Homo sapiens TOMM7 (Mitochondrial import receptor subunit TOM7 homolog)

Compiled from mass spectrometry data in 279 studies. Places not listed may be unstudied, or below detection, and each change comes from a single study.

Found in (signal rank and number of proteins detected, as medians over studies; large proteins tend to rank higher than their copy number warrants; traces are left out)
  IMR-90 cells; rank 140 of 7500 (1 study)
  jejunal enteroids; rank 600 of 6700 (1 study)
  HEK293T cells (Homo sapiens with Severe acute respiratory syndrome coronavirus 2); rank 620 of 5200 (1 study)
  stem cell-derived islets; rank 600 of 4700 (1 study)
  jejunal enterocytes; rank 780 of 6200 (1 study)
  jejunal mucosa; rank 850 of 6400 (1 study)
  A375R cells; rank 830 of 5600 (1 study)
  A431 cells; rank 690 of 3400 (2 studies, 680 to 710)
  THP-1 macrophages; rank 910 of 5500 (3 studies, 850 to 3200)
  T-REx-293 cells; rank 1200 of 8900 (1 study)
  SW1463 cells; rank 1200 of 8600 (1 study)
  A549-ACE2 cells (Homo sapiens with Severe acute respiratory syndrome-related coronavirus); rank 1100 of 5700 (1 study)
  BT-20 cells; rank 950 of 4000 (1 study)
  mobilized peripheral blood CD34+ cells; rank 1500 of 8300 (1 study)
  sperm; rank 1200 of 5400 (2 studies, 590 to 1800)
  HCC1937 cells; rank 1100 of 4100 (1 study)
  BE(2)-C cells; rank 1500 of 7400 (1 study)
  glioblastoma primary cells; rank 980 of 3200 (1 study)
  bile duct; rank 1200 of 4600 (1 study)
  OSU-CLL cells; rank 510 of 840 (1 study)
  MDA-MB-415 cells; rank 1200 of 4000 (1 study)
  A375 cells; rank 1500 of 6000 (6 studies, 1200 to 4600)
  HEK293 cells; rank 1600 of 6900 (17 studies, middle half 1200 to 2700)
  LGG275 astrocytoma cells; rank 1400 of 5300 (1 study)
  MOLT-4 cells; rank 1600 of 6100 (1 study)
  hepatocyte spheroids; rank 1300 of 3700 (1 study)
  prostate tumor orthograft (Homo sapiens with Mus musculus); rank 1100 of 3000 (1 study)
  liver sinusoidal endothelial cells; rank 1800 of 6800 (1 study)
  HUVEC; rank 1900 of 7700 (2 studies, 1700 to 2100)
  Jurkat cells; rank 1700 of 6500 (7 studies, 1400 to 3800)
  cultured cancer cells; rank 2000 of 8300 (1 study)
  Calu-3 cells; rank 1900 of 7400 (1 study)
  iPSC-derived macrophages; rank 2100 of 9100 (1 study)
  glioblastoma cells; rank 1900 of 6700 (2 studies, 1800 to 1900)
  A549-ACE2 cells; rank 1700 of 5400 (2 studies, 1000 to 2500)
  HepaRG cells; rank 1200 of 2400 (1 study)
  HMC3 cells; rank 2200 of 8100 (2 studies, 1900 to 2500)
  H1975 cells; rank 1300 of 3000 (1 study)
  Caco-2 cells (Homo sapiens with Severe acute respiratory syndrome coronavirus 2); rank 1900 of 5900 (2 studies, 1500 to 2300)
  Calu-3 cells (Homo sapiens with Severe acute respiratory syndrome coronavirus 2); rank 2100 of 7400 (1 study)
  MCF7 cells; rank 1800 of 4700 (7 studies, 1600 to 3600)
  HaCaT cells; rank 2200 of 6800 (2 studies, 2000 to 2300)
  NCI-H660 cells; rank 2600 of 9500 (1 study)
  Huh7 cells (Homo sapiens with Severe acute respiratory syndrome coronavirus 2); rank 2300 of 7600 (1 study)
  gastric cancer cell lines; rank 2300 of 7500 (1 study)
  colorectal tumor; rank 2700 of 10000 (1 study)
  intestinal epithelial cell monolayers; rank 2000 of 5500 (1 study)
  triple-negative breast cancer cells; rank 1300 of 2300 (1 study)
  THP-1 cells (Homo sapiens with Semliki Forest virus); rank 1900 of 4900 (1 study)
  hepatocytes; rank 1900 of 4500 (5 studies, 770 to 3000)
  CD34+ bone marrow cells; rank 1800 of 4100 (1 study)
  A549-ACE2 cells (Homo sapiens with Severe acute respiratory syndrome coronavirus 2); rank 2100 of 5400 (2 studies, 1000 to 3100)
  Ewing sarcoma xenograft tumors (Homo sapiens with Mus musculus); rank 2100 of 5600 (1 study)
  enteroids; rank 2300 of 6300 (1 study)
  AML blasts; rank 2000 of 5000 (1 study)
  HCT116 cells; rank 2100 of 5400 (14 studies, middle half 2000 to 2400)
  RD cells; rank 2500 of 7700 (2 studies, 1600 to 3500)
  keratinocytes; rank 1800 of 3700 (2 studies, 1400 to 2100)
  OVCAR-3 cells; rank 2700 of 8700 (2 studies, 1400 to 4000)
  iPS cells; rank 1900 of 4300 (3 studies, 1700 to 2700)
  SK-N-BE(2) cells; rank 1800 of 3800 (1 study)
  DLD-1 cells; rank 2400 of 6400 (4 studies, 2200 to 3300)
  pericytes (Homo sapiens with Human immunodeficiency virus 1 with Severe acute respiratory syndrome coronavirus 2); rank 2400 of 6500 (1 study)
  RPE1 cells; rank 1600 of 2900 (1 study)
  hepatic stellate cells; rank 2400 of 6400 (1 study)
  cervical squamous cell carcinoma cells; rank 2400 of 6300 (1 study)
  NUGC-4 cells; rank 1500 of 2300 (1 study)
  heart left ventricle; rank 2500 of 6800 (2 studies, 1500 to 3500)
  SUM159PT cells; rank 2300 of 5600 (2 studies, 1300 to 3200)
  MKN45 cells; rank 1500 of 2400 (1 study)
  U2OS cells; rank 2700 of 7300 (6 studies, 2500 to 5500)
  H460 cells; rank 1700 of 3000 (1 study)
  OV231 cells; rank 2700 of 7200 (1 study)
  A549 cells; rank 2500 of 6200 (9 studies, middle half 1800 to 3600)
  PC-3 cells; rank 2900 of 8300 (2 studies, 820 to 4900)
  AC16 cells; rank 2500 of 6500 (2 studies, 2300 to 2800)
  pericytes (Homo sapiens with Severe acute respiratory syndrome coronavirus 2); rank 2600 of 6500 (1 study)
  293T cells (Homo sapiens with Severe acute respiratory syndrome coronavirus 2); rank 2800 of 7600 (1 study)
  HAP1 cells; rank 2500 of 6300 (3 studies, 1100 to 4500)
  iPSC-derived cardiac cells; rank 2700 of 6800 (1 study)
  Huh7 cells; rank 2800 of 7500 (6 studies, 780 to 4700)
  SK-BR-3 cells; rank 2400 of 5600 (1 study)
  SH-SY5Y cells; rank 3000 of 8700 (5 studies, 2100 to 5900)
  293T cells; rank 2800 of 7600 (1 study)
  PLB-985 cells; rank 2600 of 5900 (1 study)
  KG-1 cells; rank 2600 of 6000 (1 study)
  A1847 cells; rank 2200 of 4400 (1 study)
  HEK293T cells; rank 2800 of 6700 (14 studies, middle half 2100 to 3700)
  U251 cells; rank 2500 of 5400 (1 study)
  bone marrow mesenchymal stromal cells; rank 2600 of 5800 (1 study)
  Caco-2 cells; rank 2500 of 5200 (3 studies, 1600 to 2900)
  Kasumi-1 cells; rank 2700 of 5900 (1 study)
  KG-1a cells; rank 2700 of 6000 (1 study)
  prostate cancer cells; rank 3200 of 8400 (2 studies, 2600 to 3700)
  induced pluripotent stem cells; rank 3000 of 7600 (4 studies, 320 to 4900)
  HT-1080 cells; rank 2500 of 5000 (3 studies, 1000 to 4100)
  SK-MEL-28 cells; rank 3600 of 11000 (1 study)
  left ventricle; rank 2600 of 5500 (2 studies, 2000 to 3200)
  K562 cells; rank 2900 of 7000 (7 studies, 890 to 5300)
  MCF10A cells; rank 2700 of 5600 (3 studies, 1800 to 3300)
  MV4-11 cells; rank 3100 of 7700 (2 studies, 3100 to 3200)
  iPSC-derived astrocytes; rank 2800 of 6000 (2 studies, 2200 to 3400)
  HT-29 cells; rank 3400 of 9100 (3 studies, 2000 to 6000)
  SET-2 cells; rank 2800 of 5900 (1 study)
  granulosa cells; rank 2300 of 4000 (2 studies, 1600 to 3000)
  iPSC-derived cardiomyocyte differentiation culture; rank 2500 of 4400 (1 study)
  iPSC-derived cardiomyocytes; rank 3000 of 6500 (3 studies, 700 to 3200)
  synovial fibroblasts; rank 2900 of 6000 (1 study)
  MD55A3 cells; rank 3300 of 7700 (1 study)
  ovarian tumor; rank 3600 of 8900 (1 study)
  MelJuSo cells; rank 2700 of 5000 (2 studies, 1200 to 4100)
  HepG2 cells; rank 3200 of 7000 (6 studies, 2200 to 4500)
  bronchial epithelial cells; rank 2300 of 3700 (1 study)
  neural stem cells; rank 3500 of 8400 (2 studies, 2900 to 4000)
  ML-2 cells; rank 2900 of 5800 (1 study)
  LNCaP cells; rank 3600 of 8800 (1 study)
  OCI-AML5 cells; rank 2900 of 5900 (1 study)
  MRC-5 cells; rank 2300 of 3500 (1 study)
  T cells; rank 2300 of 3700 (1 study)
  leukemic stem/progenitor cells; rank 3400 of 7800 (1 study)
  peripheral blood leukemia cells; rank 2900 of 5600 (3 studies, 2600 to 3200)
  SK-OV-3 cells; rank 2700 of 4800 (1 study)
  VL-17A cells; rank 3000 of 6100 (1 study)
  KCNR cells; rank 3600 of 8700 (1 study)
  coronary artery endothelial cells; rank 2700 of 4800 (1 study)
  MDA-MB-231 cells; rank 2900 of 5700 (9 studies, middle half 2400 to 3300)
  T-ALL cells; rank 3400 of 7500 (1 study)
  Panc-1 cells; rank 3200 of 6900 (2 studies, 2500 to 3900)
  MDA-MB-468 cells; rank 3500 of 8200 (2 studies, 2800 to 4300)
  A549 cells (Homo sapiens with Influenza A virus); rank 2600 of 4600 (1 study)
  KM12 cells; rank 3200 of 6700 (1 study)
  THP-1 cells; rank 3100 of 6100 (5 studies, 540 to 3600)
  pericytes; rank 3200 of 6500 (1 study)
  RKO cells; rank 3000 of 5700 (2 studies, 2400 to 3600)
  BT-474 cells; rank 3500 of 7700 (2 studies, 2900 to 4000)
  hematopoietic stem cells; rank 2300 of 3500 (1 study)
  cortical organoids; rank 2800 of 4900 (1 study)
  cancer cell lines; rank 3300 of 6600 (1 study)
  LS174T cells; rank 3100 of 6000 (1 study)
  ME-1 cells; rank 3000 of 5800 (1 study)
  MOLM-13 cells; rank 3500 of 7600 (2 studies)
  NB4 cells; rank 3100 of 6000 (1 study)
  trophectoderm-like cells; rank 3800 of 8600 (1 study)
  fibroblasts (Homo sapiens with Human betaherpesvirus 5); rank 3400 of 6900 (1 study)
  LNCaP AI cells; rank 3400 of 6700 (1 study)
  AML cells; rank 3200 of 6000 (1 study)
  KYSE-270 cells; rank 3800 of 8300 (1 study)
  SU.86.86 cells; rank 3800 of 7900 (1 study)
  urinary bladder; rank 2900 of 4600 (1 study)
  peripheral blood AML blasts; rank 3200 of 5500 (1 study)
  PL-21 cells; rank 3300 of 5700 (1 study)
  BT-549 cells; rank 3600 of 7000 (1 study)
  iPSC-derived endothelial cells; rank 3500 of 6700 (1 study)
  T47D cells; rank 3200 of 5600 (3 studies, 510 to 3500)
  UT-7 cells; rank 3300 of 5900 (1 study)
  OCI-AML2 cells; rank 3400 of 6100 (1 study)
  A673 cells; rank 3400 of 5900 (2 studies, 3300 to 3400)
  MDA-MB-231-LM2 cells; rank 3300 of 5600 (1 study)
  Mono-Mac-6 cells; rank 3400 of 6000 (1 study)
  SD-1 cells; rank 3400 of 5700 (1 study)
  myocardium; rank 3500 of 6000 (1 study)
  OE33 cells; rank 3300 of 5500 (1 study)
  colon goblet cells; rank 3700 of 6800 (1 study)
  PEO1 cells; rank 3600 of 6300 (1 study)
  AMO-1 cells; rank 3300 of 5300 (1 study)
  cardiac organoids; rank 3700 of 6600 (1 study)
  ERα-CALUX cells; rank 3100 of 4700 (1 study)
  SaOS-2 cells; rank 3800 of 7000 (1 study)
  Mast97 cells; rank 4300 of 8700 (1 study)
  MAST109 cells; rank 4300 of 8700 (1 study)
  GSC456 glioblastoma stem cells; rank 3900 of 7000 (1 study)
  colon organoids; rank 4000 of 7500 (1 study)
  SKM-1 cells; rank 3600 of 6000 (1 study)
  EOL-1 cells; rank 3600 of 5900 (1 study)
  medulloblastoma; rank 4000 of 7200 (1 study)
  patient-derived tumoroids; rank 3900 of 6600 (1 study)
  cancer-associated fibroblasts; rank 4000 of 6400 (1 study)
  pancreatic islets; rank 4200 of 6900 (1 study)
  SIG-M5 cells; rank 3800 of 5800 (1 study)
  OV81.2 cells; rank 4300 of 7200 (1 study)
  cerebral cortex; rank 3800 of 5500 (1 study)
  giant cell tumor of bone cells; rank 4300 of 7000 (1 study)
  bone marrow mesenchymal stem cells; rank 4400 of 7100 (1 study)
  ovarian clear cell carcinoma cells; rank 4100 of 6100 (1 study)
  transplanted colon organoids; rank 4300 of 6700 (1 study)
  fibroblasts; rank 4300 of 6800 (1 study)
  RS4;11 cells; rank 4000 of 5800 (1 study)
  bone marrow plasma cells; rank 4100 of 5900 (1 study)
  melanoma; rank 4600 of 7300 (1 study)
  osteosarcoma cells; rank 4600 of 7100 (1 study)
  LS180 cells; rank 5700 of 11000 (1 study)
  HEK293 Flp-In cells; rank 5100 of 8400 (1 study)
  SW480 cells; rank 5000 of 7900 (1 study)
  breast tumor; rank 4600 of 6700 (1 study)
  1321N1 cells; rank 5800 of 11000 (1 study)
  1BR3-hTERT cells; rank 4800 of 7400 (1 study)
  NALM-6 cells; rank 5300 of 8100 (1 study)
  HFFF-TERT fibroblasts (Homo sapiens with human cytomegalovirus); rank 5000 of 7300 (1 study)
  SW620 cells; rank 5400 of 7900 (1 study)
  TT cells; rank 5600 of 8100 (1 study)

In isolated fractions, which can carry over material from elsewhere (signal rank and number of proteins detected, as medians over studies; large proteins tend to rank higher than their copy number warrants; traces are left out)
  IMR-90 cells, soluble fraction; rank 210 of 7100 (1 study)
  IMR-90 cells, insoluble fraction; rank 280 of 7300 (1 study)
  neuroblastoma xenograft, plasma membrane; rank 240 of 4500 (1 study)
  induced pluripotent stem cells, mitochondria-enriched membranes; rank 240 of 3300 (1 study)
  HCT116 cells, mitochondria; rank 260 of 2700 (1 study)
  HAP1 cells, mitochondria; rank 300 of 2700 (1 study)
  HEK293T cells, mitochondria; rank 300 of 2700 (2 studies, 160 to 440)
  SK-N-AS cells, plasma membrane; rank 420 of 4400 (1 study)
  SK-N-BE(2)-C cells, plasma membrane; rank 500 of 4900 (1 study)
  K562 cells, mitochondria insoluble fraction; rank 390 of 2700 (1 study)
  K562 cells, mitochondria; rank 490 of 3100 (1 study)
  U2OS cells, mitochondria-enriched membranes; rank 540 of 3900 (1 study)
  NB-EBC1 cells, plasma membrane; rank 830 of 5000 (1 study)
  IMR-5 cells, plasma membrane; rank 830 of 4500 (1 study)
  HEK293 cells, mitochondria; rank 940 of 4900 (2 studies, 730 to 1100)
  SH-SY5Y cells, plasma membrane; rank 960 of 4600 (1 study)
  U2OS cells, mitochondrial membranes; rank 850 of 3600 (1 study)
  NLF cells, plasma membrane; rank 970 of 4300 (1 study)
  SHEP21N cells, membranes; rank 830 of 3200 (1 study)
  NBL-S cells, plasma membrane; rank 1200 of 4800 (1 study)

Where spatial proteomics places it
  mitochondrion; NCI-H1975 cells, Flp-In 293 cells, HEK293 cells, iPSC-CMs
  mitochondrial membrane; HCC827 cells, NCI-H322 cells

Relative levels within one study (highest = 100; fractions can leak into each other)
  HL-60 cells 100, PLB-985 cells 47, KG-1 cells 46, KG-1a cells 45, down to OCI-AML3 cells 9
  SU.86.86 cells 100, KYSE-270 cells 91, TT cells 39, COR-L24 cells 22
  fractions of MDA-MB-231 cells: motile vesicles 100, blebbisomes 50, large extracellular vesicles 11

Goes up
  EBV infection (2 days) vs uninfected — primary B cells isolated from human peripheral blood and cultured — 1.8× (n=3)
  EBV infection (4 days) vs uninfected — primary B cells isolated from human peripheral blood and cultured — 3.6× (n=3)
  EBV infection (7 days) vs uninfected — primary B cells isolated from human peripheral blood and cultured — 3.5× (n=3)
  EBV infection (14 days) vs uninfected — primary B cells isolated from human peripheral blood and cultured — 3.8× (n=3)
  EBV infection (28 days) vs uninfected — primary B cells isolated from human peripheral blood and cultured — 2.8× (n=3)
  alpha variant SARS-CoV-2 (3 days) vs not infected — human Calu-3 lung adenocarcinoma cells — 1.3× (n=3)
  cysteine vs untreated — human cultured cells — 1.5× (n=3)
  invasive carcinoma vs FOXJ1-negative epithelium — laser-microdissected epithelial cells from human fallopian tube lesions and high-grade serous carcinoma — 2× (n=6)
  CerS6-Flag transfection vs empty vector — human HEK293T cells — 1.6× (n=4)
  HCMV infection (72 h) vs mock, in wild-type cells — human HFF-1 foreskin fibroblasts — 1.6× (n=4)
  50 µM mitragynine (24 h) vs DMSO vehicle — human HT-29 colorectal adenocarcinoma cells — 1.9× (n=5)
  replicative senescent vs proliferative — NP-40-insoluble fraction of human IMR90 lung fibroblasts — 3.1× (n=4)
  Inflachromene (5 days) vs untreated — proliferative early-passage human IMR90 lung fibroblasts — 2.1× (n=3)
  day 8 vs day 0 of neuronal differentiation — H9 human embryonic stem cells differentiating into induced neurons by NGN2 induction — 1.8× (n=2)
  day 10 vs day 0 of neuronal differentiation — H9 human embryonic stem cells differentiating into induced neurons by NGN2 induction — 1.5× (n=2)
  day 7 of differentiation vs day 0 iPSCs — human Ff-I01 iPSCs differentiated into hepatocyte-like cells in 2D culture — 1.8× (n=3)
  day 9 of differentiation vs day 0 iPSCs — human Ff-I01 iPSCs differentiated into hepatocyte-like cells in 2D culture — 1.6× (n=3)
  day 11 of differentiation vs day 0 iPSCs — human Ff-I01 iPSCs differentiated into hepatocyte-like cells in 2D culture — 1.8× (n=3)
  day 13 of differentiation vs day 0 iPSCs — human Ff-I01 iPSCs differentiated into hepatocyte-like cells in 2D culture — 2.3× (n=3); this study has 2 more such comparisons
  hypoxia (1% O2, 48 h) then 5-day normoxic recovery vs normoxia at day 25 — iPSC-derived kidney organoids at day 25 of differentiation — 1.6× (n=4)
  compound T (48 h) vs DMSO — human LNCaP cells — 2.4× (n=3)
  long-term estrogen-deprived (LTED) cells in their own estrogen-free medium vs parental cells in normal medium — human MCF7 breast cancer cells — 2.5× (n=3)
  radioresistant vs parental (radiosensitive) — human MDA-MB-231 triple-negative breast cancer cells — 1.6× (n=3)
  wild-type FLI1 overexpression vs empty vector — human MEG-01 megakaryoblastic cells — 1.6× (n=4)
  PRLX-93936 (500 nM, 10 h) vs DMSO — human PANC-1 pancreatic cancer cells — 1.9× (n=3)
  compound T (48 h) vs DMSO — human PC3 cells — 1.8× (n=3)
  signet ring carcinoma cells vs non-cancerous epithelial cells — laser-microdissected cells from formalin-fixed prostate tissue of a patient with signet ring cell carcinoma — quantified only in signet ring cells (n=3)
  10 µM TBBPS vs DMSO (8 days) — in vitro differentiated human SGBS adipocytes — 2.6× (n=4)
  10 µM TCBPA vs DMSO (8 days) — in vitro differentiated human SGBS adipocytes — 1.7× (n=4)
  10 µM TCBPS vs DMSO (8 days) — in vitro differentiated human SGBS adipocytes — 2.2× (n=4)
  acidic pH 6.4 vs pH 7.4, both in hypoxia — human SW1222 colorectal cancer cells — 2.5× (n=3)
  Semliki Forest virus infection vs mock — human THP-1 cells — 2.1× (n=4)
  temozolomide for 6 days vs untreated — human U251 glioblastoma cells under continuous temozolomide treatment — 2.4× (n=5)
  TBXT-inhibiting DARPin D4 vs control DARPin E3_5, both with non-targeting sgRNA — human UM-Chor1 chordoma cells expressing Cas9 — 2.4× (n=3)
  fibroid vs myometrium — uterine fibroid tissue from women undergoing surgery vs uterine myometrium tissue from women undergoing surgery for uterine fibroids — 1.4× (n=39)
  100 mM ethanol for 48 h vs untreated — human VL-17A cells (HepG2 derivative overexpressing alcohol dehydrogenase and CYP2E1) — 1.6× (n=5)

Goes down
  gefitinib (48 h) vs untreated, both with control siRNA — human A431 epidermoid carcinoma cells — 1.3× (n=3)
  nsp15 K290A EndoU mutant vs wild-type SARS-CoV-2 (72 h) — human stem cell-derived lung alveolar type II epithelial cells — 2.3× (n=3)
  1% O2 vs 20% O2 for 7 days — primary human coronary artery endothelial cells cultured for 7 days — 2.1× (n=5)
  14 days of differentiation (PBS) vs undifferentiated — human neural stem cells differentiated in culture for 14 days vs human neural stem cells in culture — 5.5× (n=3)
  COX6B1 knockout vs wild type — human HEK293 cells — 1.6× (n=3)
  NDUFS2 knockout vs wild type — human HEK293T cells — 2.3× (n=3)
  ATP5PD knockout vs wild type — human HEK293T cells — 1.7× (n=3)
  LIN28A overexpression vs empty vector — human K562 cells stably transduced with a lentiviral vector — 2.2× (n=3)
  CL1-5 cell line vs CL1-0 cell line — membrane proteins from human lung adenocarcinoma cell lines — 2× (n=3)
  TGF-β1 (10 days) vs untreated — human MCF10A cells — 1.3× (n=2)
  NEDD4 siRNA knockdown vs control siRNA — human MDA-MB-231 breast cancer cells — 1.4× (n=3)
  palbociclib (7 days) vs DMSO, in serum-containing medium — human MDA-MB-231 breast cancer cells — 1.5× (n=2)
  Benzyl-alpha-GalNAc vs untreated — human MNT-1 melanoma cells — 2.3× (n=4)
  STAU1 knockdown vs control — human RD embryonal rhabdomyosarcoma cells — 1.5× (n=3)
  SW620 vs SW480 cells — human SW620 colorectal adenocarcinoma cells vs human SW480 colorectal adenocarcinoma cells — 1.3× (n=3)
  IFN-γ (24 h) vs untreated control at 24 h — human U-2 OS osteosarcoma cells — 3.6× (n=3)

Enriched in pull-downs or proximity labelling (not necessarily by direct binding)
  RP11-433J24.5 microprotein pull-down vs FLAG control — anti-FLAG pull-downs from human cells expressing FLAG-tagged constructs — quantified only in RP11-433J24.5 bait (n=3)
  TOMM22-FLAG pull-down vs empty vector control — anti-FLAG pull-downs from mitochondria of human HEK293T cells — quantified only in TOMM22-FLAG (n=3)
  TOMM22-FLAG pull-down vs empty vector pull-down — anti-FLAG pull-downs from mitochondria of human HEK293T cells — 100× (n=4)
  TOMM22-FLAG pull-down vs empty vector pull-down, both after tBu-PhoX crosslinking — anti-FLAG pull-downs from mitochondria of human HEK293T cells — 77× (n=5)
  673A-Ald probe pull-down vs DMSO no-probe control — streptavidin pull-downs from human cells with doxycycline-induced NRAS Q61R expression after 14 days of senescence induction — quantified only in 673A-Ald probe (n=4)

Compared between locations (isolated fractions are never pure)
  HUVECs vs iPSCs — Homo sapiens — 3.1× higher (n=3)
  MoVes vs small EVs — extracellular vesicles from human MDA-MB-231 breast cancer cells — quantified only in MoVes (n=3)
  nucleus vs cytosol — human neural stem cells — 1.7× higher (n=4)